CHLRE_15g635650v5 SAP domain-containing protein in Chlamydomonas reinhardtii

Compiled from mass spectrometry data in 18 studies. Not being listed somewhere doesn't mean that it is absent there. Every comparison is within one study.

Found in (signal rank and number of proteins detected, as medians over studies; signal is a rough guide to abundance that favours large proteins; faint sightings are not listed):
cultured cells: #930 of 2600 (13 studies, middle half 710 to 1200)

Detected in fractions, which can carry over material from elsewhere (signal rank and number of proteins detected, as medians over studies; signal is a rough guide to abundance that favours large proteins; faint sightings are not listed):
cultured cells, membranes: #160 of 1800 (1 study)
cultured cells, extracellular vesicles: #370 of 1400 (1 study)

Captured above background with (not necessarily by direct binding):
HA-tagged uS3 pull-down (chloramphenicol) vs wild-type untagged control pull-down — anti-HA pull-downs from Chlamydomonas reinhardtii cells — 40x (n=3)
uL5c-HA pull-down vs untagged control, both after 15 min at 40 °C — anti-HA pull-downs of plastid ribosomes (uL5c-HA) from Chlamydomonas reinhardtii CC-1690 cells vs anti-HA pull-downs from Chlamydomonas reinhardtii CC-1690 cells without HA-tagged protein — 4.9x (n=3)
uL5c-HA pull-down vs untagged control, both after 180 min at 40 °C — anti-HA pull-downs of plastid ribosomes (uL5c-HA) from Chlamydomonas reinhardtii CC-1690 cells vs anti-HA pull-downs from Chlamydomonas reinhardtii CC-1690 cells without HA-tagged protein — 20x (n=3)

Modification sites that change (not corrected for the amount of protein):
T923 phosphorylation (CHLRE_15g635650v5): high light for 24 h vs normal light — Chlamydomonas reinhardtii cells grown photoautotrophically in TP medium (strains CC-124, CC-125 and CC-4375 IFT46::YFP) — 2.8x lower (n=12)